# MFSD4B (Sodium-dependent glucose transporter 1) in Homo sapiens

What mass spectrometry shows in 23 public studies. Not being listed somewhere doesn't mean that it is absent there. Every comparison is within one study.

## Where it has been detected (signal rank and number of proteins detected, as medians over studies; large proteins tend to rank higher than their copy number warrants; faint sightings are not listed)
  naive pluripotent stem cells; #2700 of 4300 (1 study)
  HEK293 cells; #4600 of 7800 (2 studies, 3900 to 5200)
  Merkel cell carcinoma xenograft tumor (Homo sapiens with Mus musculus); #5400 of 11000 (1 study)
  trophectoderm-like cells; #5300 of 8600 (1 study)
  IMR-90 cells; #5400 of 8500 (1 study)
  PANC-1 cells; #5700 of 8600 (1 study)
  embryoid bodies; #5900 of 8900 (1 study)
  Huh7 cells; #6800 of 10000 (2 studies, 6400 to 7300)

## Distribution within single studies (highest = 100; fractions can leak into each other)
  CAL-51 cells 100, HCC1419 cells 93, BT-20 cells 62, MCF7 cells 51, down to HCC38 cells 24

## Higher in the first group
  MERS-CoV infection (24 h) vs mock [human Huh7 hepatoma cells]: 1.4-fold (n=3)
  Inflachromene (5 days) vs untreated [proliferative early-passage human IMR90 lung fibroblasts]: 1.5-fold (n=3)
  day 1 vs day 0 of neuronal differentiation [H9 human embryonic stem cells differentiating into induced neurons by NGN2 induction]: 1.5-fold (n=2)
  day 2 vs day 0 of neuronal differentiation [H9 human embryonic stem cells differentiating into induced neurons by NGN2 induction]: 1.8-fold (n=2)
  day 4 vs day 0 of neuronal differentiation [H9 human embryonic stem cells differentiating into induced neurons by NGN2 induction]: 2.1-fold (n=2)
  day 6 vs day 0 of neuronal differentiation [H9 human embryonic stem cells differentiating into induced neurons by NGN2 induction]: 2-fold (n=2); this study has 3 more such comparisons
  MYLIP knockdown vs non-targeting control [lysosomes isolated by Lyso-IP from human K562 CRISPRi cells (total lysosomal extract)]: 1.7-fold (n=3)
  ATP6V1E1 knockdown vs non-targeting control [lysosomes isolated by Lyso-IP from human K562 CRISPRi cells (total lysosomal extract)]: 2.4-fold (n=3)
  imatinib-resistant ImR vs parental K562, both drug-free [human K562 chronic myeloid leukemia cells and their imatinib-resistant derivative ImR]: 1.5-fold (n=4)
  CTCF degradation by IAA (48 h) vs untreated [human SEM B-cell acute lymphoblastic leukemia cells carrying an auxin-inducible degron on CTCF]: 1.5-fold (n=3)
  differentiation for 10 days vs undifferentiated, wild type [human SH-SY5Y neuroblastoma cells]: 1.6-fold (n=3)

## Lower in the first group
  FBL knockdown vs scrambled control, 96 h [cultured human cells]: 1.4-fold (n=3)
  JNJ-64619178 plus indisulam (96 h) vs DMSO [human PSN1 pancreatic cancer cells]: 2.3-fold (n=8)

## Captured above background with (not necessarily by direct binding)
  FLAG-ACAD11 pull-down vs empty vector control pull-down [anti-FLAG pull-downs from human HEK293 cells]: 14-fold (n=5)
  EGFP-MAST1 truncation mast27 pull-down vs EGFP alone [GFP-Trap pull-downs from human HEK293 cells overexpressing EGFP-tagged constructs]: quantified only in MAST1 trunc 27 (n=3)
  EGFP-MAST1 truncation mast116 pull-down vs EGFP alone [GFP-Trap pull-downs from human HEK293 cells overexpressing EGFP-tagged constructs]: quantified only in MAST1 trunc 116 (n=3)
  EGFP-MAST1 truncation mast168 pull-down vs EGFP alone [GFP-Trap pull-downs from human HEK293 cells overexpressing EGFP-tagged constructs]: quantified only in MAST1 trunc 168 (n=3)
  endocytosed biotinylated capture vs control capture, normoxia [streptavidin pull-downs from human U87MG glioma cells]: quantified only in Endocytosed normoxia (n=3)
  endocytosed biotinylated capture vs control capture, hypoxia [streptavidin pull-downs from human U87MG glioma cells]: quantified only in Endocytosed hypoxia (n=3)

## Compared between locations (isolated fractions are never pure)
  late vs early endosomes, infected without amphotericin B [Homo sapiens A549 cells]: 1.7-fold higher (n=3)